**Glycine max LOC100786882, RRM domain-containing protein [I1NI06]**

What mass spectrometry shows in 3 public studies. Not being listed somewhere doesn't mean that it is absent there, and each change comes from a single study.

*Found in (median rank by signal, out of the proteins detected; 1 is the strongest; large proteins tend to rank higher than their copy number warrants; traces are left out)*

leaf; #860 of 7200 (1 study)
alternative protein food; #780 of 4300 (1 study)
radicle; #1700 of 3100 (1 study)